C14B9.2 Probable protein disulfide-isomerase A4 in Caenorhabditis elegans [P34329]

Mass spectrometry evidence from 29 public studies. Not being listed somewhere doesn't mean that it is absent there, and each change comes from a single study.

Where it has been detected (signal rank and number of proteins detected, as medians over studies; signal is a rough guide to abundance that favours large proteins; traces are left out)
  young adult  no. 440 of 4900 (3 studies, 110 to 620)
  larva  no. 480 of 3300 (1 study)
  whole animal  no. 600 of 4700 (4 studies, 340 to 1400)
  L4 larva  no. 630 of 3800 (2 studies, 560 to 690)
  intestine  no. 540 of 2100 (1 study)
  whole organism  no. 1000 of 4100 (6 studies, 650 to 1700)
  whole body  no. 1200 of 5100 (7 studies, 520 to 2500)
  dauer larva  no. 940 of 3100 (1 study)
  embryo  no. 920 of 1900 (1 study)
  adult worm  no. 1200 of 2100 (1 study)
  gravid adult  no. 1600 of 3400 (1 study)

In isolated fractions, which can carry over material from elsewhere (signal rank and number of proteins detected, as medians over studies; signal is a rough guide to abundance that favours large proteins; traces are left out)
  L4 larva, mitochondria  no. 350 of 5900 (1 study)
  whole-animal lysate, soluble fraction  no. 580 of 4000 (1 study)
  whole animal, polysomes  no. 850 of 2900 (1 study)
  whole animal, insoluble fraction  no. 1000 of 3900 (1 study)

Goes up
  whole daf-2(e1370) mutant Caenorhabditis elegans larvae; L3 larvae (exiting dauer) vs dauer larvae: 2.9x (n=3)
  polysome fraction of Caenorhabditis elegans; GCN1 mutant vs wild type, young: 1.6x (n=3)
  whole day-5 adult Caenorhabditis elegans (smg-1 background strain PD8120) grown at 25°C; D76N β2-microglobulin expression vs control strain: 2.1x (n=3)

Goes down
  single whole adult Caenorhabditis elegans worms; adult day 10 vs adult day 1: 2x (n=10)
  single whole adult Caenorhabditis elegans worms; adult day 5 vs adult day 1: 1.8x (n=11)
  single whole aged Caenorhabditis elegans worms; mobility class C vs mobility class B: 1.6x (n=10)
  whole adult C. elegans worms; day 5 vs day 1 of adulthood, wild type: 1.6x (n=4)
  whole adult C. elegans worms; day 15 vs day 1 of adulthood, wild type: 1.6x (n=4)
  whole 4-day-old adult Caenorhabditis elegans EG1285 unc-47p::GFP GABAergic reporter worms; 200 µg/mL silica nanoparticles vs water mock control: 1.7x (n=6)
  1-day-old adult Caenorhabditis elegans wild-type worms; cisplatin (300 ug/ml, 6 h) vs untreated: 1.3x (n=4)

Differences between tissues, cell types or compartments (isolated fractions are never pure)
  Caenorhabditis elegans; gonad vs intestine, single-worm tissue: 18x lower (n=6)
  Caenorhabditis elegans; gonad vs intestine, tissue pooled from five worms: 21x lower (n=4)